zgc:77262 RNA-binding protein 14, Danio rerio

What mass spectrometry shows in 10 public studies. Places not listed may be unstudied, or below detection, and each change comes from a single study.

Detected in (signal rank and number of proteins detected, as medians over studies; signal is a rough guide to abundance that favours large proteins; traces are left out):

* embryo	rank 410 of 4600 (2 studies, 390 to 430)
* PAC2 cells	rank 680 of 6400 (1 study)
* larva	rank 660 of 3700 (2 studies, 610 to 720)
* endothelial cells	rank 810 of 2000 (1 study)
* larval trunk	rank 1400 of 5700 (1 study)
* atrium	rank 1400 of 5300 (1 study)
* ventricle	rank 1500 of 5000 (1 study)
* eye	rank 1300 of 2700 (1 study)
* liver	rank 2100 of 5200 (1 study)